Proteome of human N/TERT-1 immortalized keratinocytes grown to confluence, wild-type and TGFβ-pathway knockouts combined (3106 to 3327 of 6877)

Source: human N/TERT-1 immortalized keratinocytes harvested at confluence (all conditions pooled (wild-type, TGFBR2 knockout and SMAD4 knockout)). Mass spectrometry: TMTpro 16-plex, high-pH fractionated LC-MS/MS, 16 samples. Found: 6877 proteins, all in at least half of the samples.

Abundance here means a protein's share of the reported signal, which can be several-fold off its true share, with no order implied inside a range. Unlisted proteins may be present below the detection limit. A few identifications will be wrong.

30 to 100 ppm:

- ADH5
- AFAP1
- AGO2
- AGPAT4
- AKR1A1
- ANP32B
- ARHGAP29
- ASCC1
- ATPAF1
- AUH
- BNC1
- C18orf32
- C1D
- C3
- CDK7
- CDKN2AIPNL
- CDS2
- CHCHD4
- COA6
- COPS5
- CRYBG2
- DMAP1
- DNAJB14
- ETV6
- FADS3
- FARSA
- GALNT13
- GART
- GGA1
- GJB2
- H3-3A
- HACL1
- HMGCS1
- HMGN4
- IFIT3
- ISCA2
- KDF1
- LAMTOR4
- MAU2
- MGA
- MIDEAS
- MTA3
- MTIF3
- MTO1
- NCOR2
- NDST1
- NTM
- PHC2
- PIP5K1A
- PITPNB
- POLR2D
- PRDX2
- QPCTL
- QSOX1
- QSOX2
- RAB24
- RAD23A
- SDHAF2
- SLC25A15
- SLC30A5
- SLC6A15
- SLC7A11
- SPINK5
- SPTLC3
- STX16
- SUDS3
- TAF6
- TIMM23B
- TMEM132A
- TMEM70
- TNPO3
- TOR4A
- UBE2N
- UBQLN2
- USP15
- UTP3
- WRNIP1
- YBX3
- ZNF207

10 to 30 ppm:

- ABCC10
- ADGRG1
- AGPAT2
- ALAS1
- ANXA7
- APEX1
- ARHGEF1
- ATP11C
- ATP5MJ
- BRD1
- BRK1
- C17orf75
- CACTIN
- CAPNS1
- CBR4
- CCDC127
- CCDC88A
- CD2AP
- CDYL
- CGAS
- CMC4
- CNPY4
- COL4A2
- CSTB
- CTDSPL
- CWC15
- DNTTIP1
- DTNB
- EIF2D
- EIF4G3
- ELAVL2
- EPB41L5
- EPN2
- ERCC5
- ERCC6
- EXOC5
- EXOSC5
- FAM98B
- FBXL20
- FKBP14
- FOXK2
- FST
- FTL
- FYCO1
- GALNT10
- GJB3
- GJB6
- GLRX3
- GSTZ1
- GTF2H1
- GTPBP6
- HSBP1
- HSPA2
- INS
- INTS12
- INTS14
- IRF2BPL
- ITGA4
- KDM5B
- KIFBP
- LDAH
- LIMK2
- LMBR1
- LRCH4
- LRP10
- LRRC47
- LSM12
- LSM14A
- LYPLA2
- MACO1
- MANBAL
- MED6
- MELTF
- METTL17
- MMGT1
- MSI2
- MYH14
- MYO5B
- NAA10
- NDUFC1
- NECTIN4
- NEU1
- NUDT19
- ORMDL2
- OSBPL5
- OXSM
- PARP12
- PDLIM2
- PEBP1
- PECR
- PLPBP
- PNISR
- PNP
- POLR1D
- POLR2J
- POLR3D
- POLR3E
- POMGNT1
- PRKAG1
- PSMB8
- PTCD2
- PURB
- PVR
- QKI
- RAB33B
- RAI1
- RALBP1
- RBM42
- RBM47
- RFC3
- RPL22L1
- RPS19BP1
- RRAGA
- RSAD2
- RSU1
- SEC11C
- SEC24D
- SELENOS
- SERPINE2
- SH3GL1
- SLC15A4
- SLC6A11
- SLPI
- SNX2
- SPAG9
- SUMO2
- SYNGR2
- TAOK1
- THYN1
- TIA1
- TMCO3
- TMLHE
- TMUB1
- TXNDC17
- UBQLN4
- USP36
- USP9X
- VANGL1
- VKORC1L1
- WDR89
- WDR91
- ZNF512
- ZNF592